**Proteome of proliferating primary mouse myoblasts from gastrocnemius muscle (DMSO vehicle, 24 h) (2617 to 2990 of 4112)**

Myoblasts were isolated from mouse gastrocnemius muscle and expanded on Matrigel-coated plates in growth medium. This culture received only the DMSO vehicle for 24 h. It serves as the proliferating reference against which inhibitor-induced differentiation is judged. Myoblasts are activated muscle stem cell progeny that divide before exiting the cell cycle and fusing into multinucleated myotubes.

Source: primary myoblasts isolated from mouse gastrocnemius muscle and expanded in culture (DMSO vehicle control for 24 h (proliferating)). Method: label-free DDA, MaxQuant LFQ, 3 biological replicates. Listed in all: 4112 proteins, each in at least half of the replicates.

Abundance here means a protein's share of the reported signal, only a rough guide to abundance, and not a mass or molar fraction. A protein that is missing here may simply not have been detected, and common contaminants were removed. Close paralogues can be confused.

| Rank | Gene name | Description | Share (ppm) |
| --- | --- | --- | --- |
| 2617 | Nckap1 | Nck-associated protein 1 | 18 |
| 2618 | Zdhhc13 | Palmitoyltransferase ZDHHC13 | 18 |
| 2619 | Fut8 | Alpha-(1,6)-fucosyltransferase | 18 |
| 2620 | Nudt5 | ADP-sugar pyrophosphatase | 18 |
| 2621 | Srbd1 | S1 RNA-binding domain-containing protein 1 | 18 |
| 2622 | Emc3 | ER membrane protein complex subunit 3 | 18 |
| 2623 | Brd2 | Bromodomain-containing protein 2 | 18 |
| 2624 | Prepl | Prolyl endopeptidase-like | 18 |
| 2625 | Nt5c2 | Cytosolic purine 5'-nucleotidase | 18 |
| 2626 | Fundc2 | FUN14 domain-containing protein 2 | 18 |
| 2627 | Mpp2 | MAGUK p55 subfamily member 2 | 18 |
| 2628 | Cmc1 | COX assembly mitochondrial protein homolog | 18 |
| 2629 | Usp4 | Ubiquitin carboxyl-terminal hydrolase 4 | 18 |
| 2630 | Laptm4a | Lysosomal-associated transmembrane protein 4A | 18 |
| 2631 | Sco1 | Protein SCO1 homolog, mitochondrial | 18 |
| 2632 | Cox7a2l | Cytochrome c oxidase subunit 7A2-like, mitochondrial | 18 |
| 2633 | Tefm | Transcription elongation factor, mitochondrial | 18 |
| 2634 | Ptpn2 | Tyrosine-protein phosphatase non-receptor type 2 | 18 |
| 2635 | Aif1l | Allograft inflammatory factor 1-like | 18 |
| 2636 | Sdcbp | Syntenin-1 | 18 |
| 2637 | Nenf | Neudesin | 18 |
| 2638 | Ripk3 | Receptor-interacting serine/threonine-protein kinase 3 | 18 |
| 2639 | Glo1 | Lactoylglutathione lyase | 18 |
| 2640 | Hook3 | Protein Hook homolog 3 | 18 |
| 2641 | Tbce | Tubulin-specific chaperone E | 18 |
| 2642 | Use1 | Vesicle transport protein USE1 | 18 |
| 2643 | Jun | Transcription factor Jun | 18 |
| 2644 | Golt1b | Vesicle transport protein GOT1B | 18 |
| 2645 | Ncaph | Condensin complex subunit 2 | 18 |
| 2646 | Aga | N(4)-(beta-N-acetylglucosaminyl)-L-asparaginase | 18 |
| 2647 | Vamp7 | Vesicle-associated membrane protein 7 | 17 |
| 2648 | Coa6 | Cytochrome c oxidase assembly factor 6 homolog | 17 |
| 2649 | Atp6ap1 | V-type proton ATPase subunit S1 | 17 |
| 2650 | Pfdn6 | Prefoldin subunit 6 | 17 |
| 2651 | Abhd10 | Palmitoyl-protein thioesterase ABHD10, mitochondrial | 17 |
| 2652 | Pycr3 | Pyrroline-5-carboxylate reductase 3 | 17 |
| 2653 | Pals2 | Protein PALS2 | 17 |
| 2654 | Nol8 | Nucleolar protein 8 | 17 |
| 2655 | Golga3 | Golgin subfamily A member 3 | 17 |
| 2656 | Dcaf1 | DDB1- and CUL4-associated factor 1 | 17 |
| 2657 | Dap | Death-associated protein 1 | 17 |
| 2658 | Shoc2 | Leucine-rich repeat protein SHOC-2 | 17 |
| 2659 | Uqcc1 | Ubiquinol-cytochrome c reductase complex assembly factor 1 | 17 |
| 2660 | Synj2bp | Synaptojanin-2-binding protein | 17 |
| 2661 | Naa10/Naa11 | N-alpha-acetyltransferase 10 | 17 |
| 2662 | Timm10b | Mitochondrial import inner membrane translocase subunit Tim10 B | 17 |
| 2663 | Ncbp3 | Nuclear cap-binding protein subunit 3 | 17 |
| 2664 | Mfsd10 | Major facilitator superfamily domain-containing protein 10 | 17 |
| 2665 | Polr1e | DNA-directed RNA polymerase I subunit RPA49 | 17 |
| 2666 | Nrdc | Nardilysin | 17 |
| 2667 | Ccdc12 | Coiled-coil domain-containing protein 12 | 17 |
| 2668 | Polr2g | DNA-directed RNA polymerase II subunit RPB7 | 17 |
| 2669 | Sh3kbp1 | SH3 domain-containing kinase-binding protein 1 | 17 |
| 2670 | Ranbp9 | Ran-binding protein 9 | 17 |
| 2671 | Selenos | Selenoprotein S | 17 |
| 2672 | Morc3 | MORC family CW-type zinc finger protein 3 | 17 |
| 2673 | Agpat1 | 1-acyl-sn-glycerol-3-phosphate acyltransferase alpha | 17 |
| 2674 | Arhgef1 | Rho guanine nucleotide exchange factor 1 | 17 |
| 2675 | Virma | Protein virilizer homolog | 17 |
| 2676 | Usp47 | Ubiquitin carboxyl-terminal hydrolase 47 | 17 |
| 2677 | Sppl2a | Signal peptide peptidase-like 2A | 17 |
| 2678 | Atpaf2 | ATP synthase mitochondrial F1 complex assembly factor 2 | 17 |
| 2679 | Tsg101 | Tumor susceptibility gene 101 protein | 17 |
| 2680 | Tmem59 | Transmembrane protein 59 | 17 |
| 2681 | Odr4 | Protein odr-4 homolog | 17 |
| 2682 | Dpm3 | Dolichol-phosphate mannosyltransferase subunit 3 | 17 |
| 2683 | Ergic2 | Endoplasmic reticulum-Golgi intermediate compartment protein 2 | 17 |
| 2684 | Arpc5l | Actin-related protein 2/3 complex subunit 5-like protein | 17 |
| 2685 | Ccdc137 | Coiled-coil domain-containing protein 137 | 17 |
| 2686 | Eif2b3 | Translation initiation factor eIF2B subunit gamma | 17 |
| 2687 | Eps8 | Epidermal growth factor receptor kinase substrate 8 | 17 |
| 2688 | Serpine1 | Plasminogen activator inhibitor 1 | 17 |
| 2689 | Ufd1 | Ubiquitin recognition factor in ER-associated degradation protein 1 | 17 |
| 2690 | Ints9 | Integrator complex subunit 9 | 17 |
| 2691 | Tax1bp3 | Tax1-binding protein 3 | 17 |
| 2692 | Lias | Lipoyl synthase, mitochondrial | 17 |
| 2693 | Phf6 | PHD finger protein 6 | 17 |
| 2694 | Bgn | Biglycan | 17 |
| 2695 | Pphln1 | Periphilin-1 | 17 |
| 2696 | Sbds | Ribosome maturation protein SBDS | 17 |
| 2697 | Steap3 | Metalloreductase STEAP3 | 16 |
| 2698 | Anapc2 | Anaphase-promoting complex subunit 2 | 16 |
| 2699 | Eif4e2 | Eukaryotic translation initiation factor 4E type 2 | 16 |
| 2700 | Syvn1 | E3 ubiquitin-protein ligase synoviolin | 16 |
| 2701 | Atp6v0a1 | V-type proton ATPase 116 kDa subunit a 1 | 16 |
| 2702 | Chrnb1 | Acetylcholine receptor subunit beta | 16 |
| 2703 | Mrpl42 | Large ribosomal subunit protein mL42 | 16 |
| 2704 | Crat | Carnitine O-acetyltransferase | 16 |
| 2705 | Chchd1 | Small ribosomal subunit protein mS37 | 16 |
| 2706 | Ehmt2 | Histone-lysine N-methyltransferase EHMT2 | 16 |
| 2707 | Fosl1 | Fos-related antigen 1 | 16 |
| 2708 | Mfn1 | Mitofusin-1 | 16 |
| 2709 | Cep55 | Centrosomal protein of 55 kDa | 16 |
| 2710 | Spart | Spartin | 16 |
| 2711 | Pdpn | Podoplanin | 16 |
| 2712 | Hspb8 | Heat shock protein beta-8 | 16 |
| 2713 | Pdxdc1 | Pyridoxal-dependent decarboxylase domain-containing protein 1 | 16 |
| 2714 | Zmym4 | Zinc finger MYM-type protein 4 | 16 |
| 2715 | Cdipt | CDP-diacylglycerol--inositol 3-phosphatidyltransferase | 16 |
| 2716 | Pea15 | Astrocytic phosphoprotein PEA-15 | 16 |
| 2717 | Cul7 | Cullin-7 | 16 |
| 2718 | Mrm3 | rRNA methyltransferase 3, mitochondrial | 16 |
| 2719 | Fdx1 | Adrenodoxin, mitochondrial | 16 |
| 2720 | Trmt1l | tRNA (guanine(27)-N(2))-dimethyltransferase | 16 |
| 2721 | Mtfr1l | Mitochondrial fission regulator 1-like | 16 |
| 2722 | Tmem167a | Protein kish-A | 16 |
| 2723 | Llph | Protein LLP homolog | 16 |
| 2724 | Trim16 | Tripartite motif-containing protein 16 | 16 |
| 2725 | Ccnk | Cyclin-K | 16 |
| 2726 | Zeb2 | Zinc finger E-box-binding homeobox 2 | 16 |
| 2727 | Atp6v0a2 | V-type proton ATPase 116 kDa subunit a 2 | 16 |
| 2728 | Eppk1 | Epiplakin | 16 |
| 2729 | Tbc1d15 | TBC1 domain family member 15 | 16 |
| 2730 | Xrcc1 | DNA repair protein XRCC1 | 16 |
| 2731 | Dnajb6 | DnaJ homolog subfamily B member 6 | 16 |
| 2732 | Exog | Nuclease EXOG, mitochondrial | 16 |
| 2733 | Tmem176b | Transmembrane protein 176B | 16 |
| 2734 | Ppie | Peptidyl-prolyl cis-trans isomerase E | 16 |
| 2735 | Ist1 | IST1 homolog | 16 |
| 2736 | Filip1 | Filamin-A-interacting protein 1 | 16 |
| 2737 | Ca13 | Carbonic anhydrase 13 | 16 |
| 2738 | Rfc1 | Replication factor C subunit 1 | 16 |
| 2739 | Farp1 | FERM, ARHGEF and pleckstrin domain-containing protein 1 | 16 |
| 2740 | Tmem209 | Transmembrane protein 209 | 16 |
| 2741 | Lemd2 | LEM domain-containing protein 2 | 16 |
| 2742 | Cnot9 | CCR4-NOT transcription complex subunit 9 | 16 |
| 2743 | Gys1 | Glycogen [starch] synthase, muscle | 16 |
| 2744 | Anapc4 | Anaphase-promoting complex subunit 4 | 16 |
| 2745 | Nbas | Neuroblastoma amplified sequence | 16 |
| 2746 | Bola2 | BolA-like protein 2 | 16 |
| 2747 | Ssu72 | RNA polymerase II subunit A C-terminal domain phosphatase SSU72 | 16 |
| 2748 | Mtif2 | Translation initiation factor IF-2, mitochondrial | 16 |
| 2749 | Prrc2b | Protein PRRC2B | 16 |
| 2750 | Pcmt1 | Protein-L-isoaspartate(D-aspartate) O-methyltransferase | 16 |
| 2751 | Csnk1d | Casein kinase I isoform delta | 16 |
| 2752 | Styxl2 | Serine/threonine/tyrosine-interacting-like protein 2 | 16 |
| 2753 | Denr | Density-regulated protein | 16 |
| 2754 | Yipf4 | Protein YIPF4 | 16 |
| 2755 | Isca2 | Iron-sulfur cluster assembly 2 homolog, mitochondrial | 16 |
| 2756 | Nrap | Nebulin-related-anchoring protein | 16 |
| 2757 | Serpinb2 | Plasminogen activator inhibitor 2, macrophage | 16 |
| 2758 | Smc6 | Structural maintenance of chromosomes protein 6 | 16 |
| 2759 | Tomm34 | Mitochondrial import receptor subunit TOM34 | 16 |
| 2760 | Ints11 | Integrator complex subunit 11 | 16 |
| 2761 | Abcb7 | Iron-sulfur clusters transporter ABCB7, mitochondrial | 16 |
| 2762 | Cybc1 | Cytochrome b-245 chaperone 1 | 16 |
| 2763 | Ptpa | Serine/threonine-protein phosphatase 2A activator | 16 |
| 2764 | Notch1 | Neurogenic locus notch homolog protein 1 | 16 |
| 2765 | Ufm1 | Ubiquitin-fold modifier 1 | 16 |
| 2766 | Cd2bp2 | CD2 antigen cytoplasmic tail-binding protein 2 | 16 |
| 2767 | Nrbp1 | Nuclear receptor-binding protein | 16 |
| 2768 | Dnajc1 | DnaJ homolog subfamily C member 1 | 16 |
| 2769 | Stam | Signal transducing adapter molecule 1 | 15 |
| 2770 | Polr2d | DNA-directed RNA polymerase II subunit RPB4 | 15 |
| 2771 | Hmgb3 | High mobility group protein B3 | 15 |
| 2772 | Ccnt1 | Cyclin-T1 | 15 |
| 2773 | Gnpat | Dihydroxyacetone phosphate acyltransferase | 15 |
| 2774 | Ppih | Peptidyl-prolyl cis-trans isomerase H | 15 |
| 2775 | Ccdc127 | Coiled-coil domain-containing protein 127 | 15 |
| 2776 | Slc12a2 | Solute carrier family 12 member 2 | 15 |
| 2777 | Itgb3 | Integrin beta-3 | 15 |
| 2778 | St3gal1 | CMP-N-acetylneuraminate-beta-galactosamide-alpha-2,3-sialyltransferase 1 | 15 |
| 2779 | Ppm1g | Protein phosphatase 1G | 15 |
| 2780 | Hgsnat | Heparan-alpha-glucosaminide N-acetyltransferase | 15 |
| 2781 | Wac | WW domain-containing adapter protein with coiled-coil | 15 |
| 2782 | Rbm42 | RNA-binding protein 42 | 15 |
| 2783 | Bod1l | Biorientation of chromosomes in cell division protein 1-like 1 | 15 |
| 2784 | Aldh1l2 | Mitochondrial 10-formyltetrahydrofolate dehydrogenase | 15 |
| 2785 | Erc1 | ELKS/Rab6-interacting/CAST family member 1 | 15 |
| 2786 | Cfdp1 | Craniofacial development protein 1 | 15 |
| 2787 | Lmbrd1 | Lysosomal cobalamin transport escort protein LMBD1 | 15 |
| 2788 | Tpd52 | Tumor protein D52 | 15 |
| 2789 | Prim2 | DNA primase large subunit | 15 |
| 2790 | Psph | Phosphoserine phosphatase | 15 |
| 2791 | Mrpl30 | Large ribosomal subunit protein uL30m | 15 |
| 2792 | Fhl2 | Four and a half LIM domains protein 2 | 15 |
| 2793 | Pxdn | Peroxidasin homolog | 15 |
| 2794 | Mtnd4 | NADH-ubiquinone oxidoreductase chain 4 | 15 |
| 2795 | Polr1b | DNA-directed RNA polymerase I subunit RPA2 | 15 |
| 2796 | Erlin1 | Erlin-1 | 15 |
| 2797 | Drg2 | Developmentally-regulated GTP-binding protein 2 | 15 |
| 2798 | Cds2 | Phosphatidate cytidylyltransferase 2 | 15 |
| 2799 | Psmd9 | 26S proteasome non-ATPase regulatory subunit 9 | 15 |
| 2800 | Ints10 | Integrator complex subunit 10 | 15 |
| 2801 | Ptpn12 | Tyrosine-protein phosphatase non-receptor type 12 | 15 |
| 2802 | Rbmx | RNA-binding motif protein, X chromosome | 15 |
| 2803 | Med24 | Mediator of RNA polymerase II transcription subunit 24 | 15 |
| 2804 | Hat1 | Histone acetyltransferase type B catalytic subunit | 15 |
| 2805 | Abcd4 | Lysosomal cobalamin transporter ABCD4 | 15 |
| 2806 | Ldb3 | LIM domain-binding protein 3 | 15 |
| 2807 | Lman2l | VIP36-like protein | 15 |
| 2808 | Srek1 | Splicing regulatory glutamine/lysine-rich protein 1 | 15 |
| 2809 | Alg5 | Dolichyl-phosphate beta-glucosyltransferase | 15 |
| 2810 | Thyn1 | Thymocyte nuclear protein 1 | 15 |
| 2811 | Ykt6 | Synaptobrevin homolog YKT6 | 15 |
| 2812 | Smarcd1 | SWI/SNF-related matrix-associated actin-dependent regulator of chromatin subfamily D member 1 | 15 |
| 2813 | Lzic | Protein LZIC | 15 |
| 2814 | Bckdha | 2-oxoisovalerate dehydrogenase subunit alpha, mitochondrial | 15 |
| 2815 | Polr1g | DNA-directed RNA polymerase I subunit RPA34 | 15 |
| 2816 | Gal | Galanin peptides | 15 |
| 2817 | Cul2 | Cullin-2 | 15 |
| 2818 | Ubxn1 | UBX domain-containing protein 1 | 15 |
| 2819 | Elovl1 | Very long chain fatty acid elongase 1 | 15 |
| 2820 | Htatip2 | Protein HTATIP2 | 15 |
| 2821 | Srgap2/Srgap1 | SLIT-ROBO Rho GTPase-activating protein 2 | 14 |
| 2822 | Atp6ap2 | Renin receptor | 14 |
| 2823 | Chchd5 | Coiled-coil-helix-coiled-coil-helix domain-containing protein 5 | 14 |
| 2824 | Shmt1 | Serine hydroxymethyltransferase, cytosolic | 14 |
| 2825 | Arfgap1 | ADP-ribosylation factor GTPase-activating protein 1 | 14 |
| 2826 | Blvra | Biliverdin reductase A | 14 |
| 2827 | Selenot | Thioredoxin reductase-like selenoprotein T | 14 |
| 2828 | Med1 | Mediator of RNA polymerase II transcription subunit 1 | 14 |
| 2829 | Gna13 | Guanine nucleotide-binding protein subunit alpha-13 | 14 |
| 2830 | Stxbp3 | Syntaxin-binding protein 3 | 14 |
| 2831 | Bcar1 | Breast cancer anti-estrogen resistance protein 1 | 14 |
| 2832 | Fam177a1 | Protein FAM177A1 | 14 |
| 2833 | Mrpl57 | Large ribosomal subunit protein mL63 | 14 |
| 2834 | Pex5 | Peroxisomal targeting signal 1 receptor | 14 |
| 2835 | Bphl | Serine hydrolase BPHL | 14 |
| 2836 | Ubqln4 | Ubiquilin-4 | 14 |
| 2837 | Sp3 | Transcription factor Sp3 | 14 |
| 2838 | Fam50a/Fam50b | Protein FAM50A | 14 |
| 2839 | Eif2b4 | Translation initiation factor eIF2B subunit delta | 14 |
| 2840 | Eloa | Elongin-A | 14 |
| 2841 | Fzd2/Fzd7 | Frizzled-2 | 14 |
| 2842 | Myh2 | Myosin-2 | 14 |
| 2843 | Pde12 | 2',5'-phosphodiesterase 12 | 14 |
| 2844 | Timm17b | Mitochondrial import inner membrane translocase subunit Tim17-B | 14 |
| 2845 | Gtf3c5 | General transcription factor 3C polypeptide 5 | 14 |
| 2846 | Ostf1 | Osteoclast-stimulating factor 1 | 14 |
| 2847 | Tmx4 | Thioredoxin-related transmembrane protein 4 | 14 |
| 2848 | Ddt | D-dopachrome decarboxylase | 14 |
| 2849 | Znf593 | Zinc finger protein 593 | 14 |
| 2850 | Nadk2 | NAD kinase 2, mitochondrial | 14 |
| 2851 | Rfc2 | Replication factor C subunit 2 | 14 |
| 2852 | Heatr5a | HEAT repeat-containing protein 5A | 14 |
| 2853 | Abcc4 | ATP-binding cassette sub-family C member 4 | 14 |
| 2854 | Polr1d | DNA-directed RNA polymerases I and III subunit RPAC2 | 14 |
| 2855 | Carm1 | Histone-arginine methyltransferase CARM1 | 14 |
| 2856 | Tom1 | Target of Myb1 membrane trafficking protein | 14 |
| 2857 | Inip | SOSS complex subunit C | 14 |
| 2858 | Lonp2 | Lon protease homolog 2, peroxisomal | 14 |
| 2859 | IntS13 | Integrator complex subunit 13 | 14 |
| 2860 | Apeh | Acylamino-acid-releasing enzyme | 14 |
| 2861 | Sap130 | Histone deacetylase complex subunit SAP130 | 14 |
| 2862 | Myg1 | MYG1 exonuclease | 14 |
| 2863 | Galk1 | Galactokinase | 14 |
| 2864 | Tmf1 | TATA element modulatory factor | 14 |
| 2865 | Cpsf4 | Cleavage and polyadenylation specificity factor subunit 4 | 14 |
| 2866 | Larp4b | La-related protein 4B | 14 |
| 2867 | H1f10 | H1 histone family, member X | 14 |
| 2868 | Adprh | ADP-ribosylhydrolase ARH1 | 14 |
| 2869 | Mrpl20 | Large ribosomal subunit protein bL20m | 14 |
| 2870 | Atp1a2 | Sodium/potassium-transporting ATPase subunit alpha-2 | 14 |
| 2871 | Hsd17b8 | (3R)-3-hydroxyacyl-CoA dehydrogenase | 14 |
| 2872 | Dctn4 | Dynactin subunit 4 | 14 |
| 2873 | Arhgef7 | Rho guanine nucleotide exchange factor 7 | 14 |
| 2874 | Ppil4 | Peptidyl-prolyl cis-trans isomerase-like 4 | 14 |
| 2875 | Cxadr | Coxsackievirus and adenovirus receptor homolog | 14 |
| 2876 | Luc7l | Putative RNA-binding protein Luc7-like 1 | 14 |
| 2877 | Bcat1 | Branched-chain-amino-acid aminotransferase, cytosolic | 14 |
| 2878 | Polr2j | DNA-directed RNA polymerase II subunit RPB11 | 14 |
| 2879 | Ecsit | Evolutionarily conserved signaling intermediate in Toll pathway, mitochondrial | 14 |
| 2880 | Akt1 | RAC-alpha serine/threonine-protein kinase | 14 |
| 2881 | Lypla2 | Acyl-protein thioesterase 2 | 14 |
| 2882 | Pcid2 | PCI domain-containing protein 2 | 14 |
| 2883 | Ano10 | Anoctamin-10 | 13 |
| 2884 | Mgat1 | Alpha-1,3-mannosyl-glycoprotein 2-beta-N-acetylglucosaminyltransferase | 13 |
| 2885 | Fblim1 | Filamin-binding LIM protein 1 | 13 |
| 2886 | Diablo | Diablo IAP-binding mitochondrial protein | 13 |
| 2887 | Otud6b | Deubiquitinase OTUD6B | 13 |
| 2888 | Ints5 | Integrator complex subunit 5 | 13 |
| 2889 | Pnkp | Bifunctional polynucleotide phosphatase/kinase | 13 |
| 2890 | Dnaja4 | DnaJ homolog subfamily A member 4 | 13 |
| 2891 | Trmu | Mitochondrial tRNA-specific 2-thiouridylase 1 | 13 |
| 2892 | Rbm5 | RNA-binding protein 5 | 13 |
| 2893 | Rraga/Rragb | Ras-related GTP-binding protein A | 13 |
| 2894 | Cltb | Clathrin light chain B | 13 |
| 2895 | Klc2 | Kinesin light chain 2 | 13 |
| 2896 | Slc44a1 | Choline transporter-like protein 1 | 13 |
| 2897 | Ppp4r1 | Serine/threonine-protein phosphatase 4 regulatory subunit 1 | 13 |
| 2898 | Eed | Polycomb protein EED | 13 |
| 2899 | Mgat2 | Alpha-1,6-mannosyl-glycoprotein 2-beta-N-acetylglucosaminyltransferase | 13 |
| 2900 | LRWD1 | Leucine-rich repeat and WD repeat-containing protein 1 | 13 |
| 2901 | Dhx38 | Pre-mRNA-splicing factor ATP-dependent RNA helicase PRP16 | 13 |
| 2902 | Ddx20 | Probable ATP-dependent RNA helicase DDX20 | 13 |
| 2903 | Cul5 | Cullin-5 | 13 |
| 2904 | Fsaf1 | 40S small subunit processome assembly factor 1 | 13 |
| 2905 | Arpin | Arpin | 13 |
| 2906 | Abhd11 | sn-1-specific diacylglycerol lipase ABHD11 | 13 |
| 2907 | Atp2a3 | Sarcoplasmic/endoplasmic reticulum calcium ATPase 3 | 13 |
| 2908 | Cnpy3 | Protein canopy homolog 3 | 13 |
| 2909 | Ldah | Lipid droplet-associated hydrolase | 13 |
| 2910 | Mipep | Mitochondrial intermediate peptidase | 13 |
| 2911 | Endog | Endonuclease G, mitochondrial | 13 |
| 2912 | Sh3gl1 | Endophilin-A2 | 13 |
| 2913 | Col12a1 | Collagen alpha-1(XII) chain | 13 |
| 2914 | Spag9 | C-Jun-amino-terminal kinase-interacting protein 4 | 13 |
| 2915 | Plaur | Urokinase plasminogen activator surface receptor | 13 |
| 2916 | Cap2 | Adenylyl cyclase-associated protein 2 | 13 |
| 2917 | Psme4 | Proteasome activator complex subunit 4 | 13 |
| 2918 | Ppp1r8 | Nuclear inhibitor of protein phosphatase 1 | 13 |
| 2919 | Pfkm | ATP-dependent 6-phosphofructokinase, muscle type | 13 |
| 2920 | Nedd4l | E3 ubiquitin-protein ligase NEDD4-like | 13 |
| 2921 | Lsg1 | Large subunit GTPase 1 homolog | 13 |
| 2922 | Plpp3 | Phospholipid phosphatase 3 | 13 |
| 2923 | Prpf38b | Pre-mRNA-splicing factor 38B | 13 |
| 2924 | Ilkap | Integrin-linked kinase-associated serine/threonine phosphatase 2C | 13 |
| 2925 | Map3k20 | Mitogen-activated protein kinase kinase kinase 20 | 13 |
| 2926 | Hexa | Beta-hexosaminidase subunit alpha | 13 |
| 2927 | Ezh2 | Histone-lysine N-methyltransferase EZH2 | 13 |
| 2928 | Ilvbl | 2-hydroxyacyl-CoA lyase 2 | 13 |
| 2929 | Commd3 | COMM domain-containing protein 3 | 13 |
| 2930 | Rwdd1 | RWD domain-containing protein 1 | 13 |
| 2931 | Bcs1l | Mitochondrial chaperone BCS1 | 13 |
| 2932 | Antxr2 | Anthrax toxin receptor 2 | 13 |
| 2933 | Ppox | Protoporphyrinogen oxidase | 13 |
| 2934 | Slc4a7 | Sodium bicarbonate cotransporter 3 | 13 |
| 2935 | Vps45 | Vacuolar protein sorting-associated protein 45 | 13 |
| 2936 | Setd3 | Actin-histidine N-methyltransferase | 13 |
| 2937 | Yap1 | Transcriptional coactivator YAP1 | 13 |
| 2938 | Gtf3c3 | General transcription factor IIIC, polypeptide 3 | 13 |
| 2939 | Hectd1 | E3 ubiquitin-protein ligase HECTD1 | 13 |
| 2940 | Popdc1 | Popeye domain-containing protein 1 | 13 |
| 2941 | Acvr1 | Activin receptor type-1 | 13 |
| 2942 | Kpna1 | Importin subunit alpha-5 | 13 |
| 2943 | Cxxc1 | CXXC-type zinc finger protein 1 | 13 |
| 2944 | Efhd2 | EF-hand domain-containing protein D2 | 12 |
| 2945 | Slain2 | SLAIN motif-containing protein 2 | 12 |
| 2946 | Kdm2a | Lysine-specific demethylase 2A | 12 |
| 2947 | Nt5c | 5'(3')-deoxyribonucleotidase, cytosolic type | 12 |
| 2948 | Pcm1 | Pericentriolar material 1 protein | 12 |
| 2949 | Mef2a/Mef2c | Myocyte-specific enhancer factor 2A | 12 |
| 2950 | Timp1 | Metalloproteinase inhibitor 1 | 12 |
| 2951 | Anpep | Aminopeptidase N | 12 |
| 2952 | Maged2 | Melanoma-associated antigen D1 | 12 |
| 2953 | Rin1 | Ras and Rab interactor 1 | 12 |
| 2954 | Tmem87a | Transmembrane protein 87A | 12 |
| 2955 | Nudt16l1 | Tudor-interacting repair regulator protein | 12 |
| 2956 | Aldh16a1 | Aldehyde dehydrogenase family 16 member A1 | 12 |
| 2957 | Smad3/Smad2/Smad9 | Mothers against decapentaplegic homolog 3 | 12 |
| 2958 | Bckdk | Branched-chain alpha-ketoacid dehydrogenase kinase | 12 |
| 2959 | Cirbp | Cold-inducible RNA-binding protein | 12 |
| 2960 | Dtymk | Thymidylate kinase | 12 |
| 2961 | Sdf4 | 45 kDa calcium-binding protein | 12 |
| 2962 | Mthfd2l | Bifunctional methylenetetrahydrofolate dehydrogenase/cyclohydrolase 2, mitochondrial | 12 |
| 2963 | Sco2 | Protein SCO2 homolog, mitochondrial | 12 |
| 2964 | Gsk3b | Glycogen synthase kinase-3 beta | 12 |
| 2965 | Tiprl | TIP41-like protein | 12 |
| 2966 | Pxn | Paxillin | 12 |
| 2967 | Chrnd | Acetylcholine receptor subunit delta | 12 |
| 2968 | Ncapg | Non-SMC condensin I complex, subunit G | 12 |
| 2969 | Dnajc16 | DnaJ homolog subfamily C member 16 | 12 |
| 2970 | Parva | Alpha-parvin | 12 |
| 2971 | Nudcd3 | NudC domain-containing protein 3 | 12 |
| 2972 | Txnrd2 | Thioredoxin reductase 2, mitochondrial | 12 |
| 2973 | Gtpbp6 | Putative GTP-binding protein 6 | 12 |
| 2974 | Abcb10 | ATP-binding cassette sub-family B member 10, mitochondrial | 12 |
| 2975 | Ube3a | Ubiquitin-protein ligase E3A | 12 |
| 2976 | Nae1 | NEDD8-activating enzyme E1 regulatory subunit | 12 |
| 2977 | Armc1 | Armadillo repeat-containing protein 1 | 12 |
| 2978 | Tsnax | Translin-associated protein X | 12 |
| 2979 | Ctsh | Pro-cathepsin H | 12 |
| 2980 | Pdss2 | All trans-polyprenyl-diphosphate synthase PDSS2 | 12 |
| 2981 | Nubpl | Iron-sulfur cluster transfer protein NUBPL | 12 |
| 2982 | Serinc1 | Serine incorporator 1 | 12 |
| 2983 | Pgs1 | CDP-diacylglycerol--glycerol-3-phosphate 3-phosphatidyltransferase, mitochondrial | 12 |
| 2984 | Tpx2 | Targeting protein for Xklp2 | 12 |
| 2985 | Kras | GTPase KRas | 12 |
| 2986 | Gga2 | ADP-ribosylation factor-binding protein GGA2 | 12 |
| 2987 | Rbms2 | RNA-binding motif, single-stranded-interacting protein 2 | 12 |
| 2988 | Ddx28 | Probable ATP-dependent RNA helicase DDX28 | 12 |
| 2989 | Abcb1b/Abcb1a | ATP-dependent translocase ABCB1 | 12 |
| 2990 | Scamp2 | Secretory carrier-associated membrane protein 2 | 12 |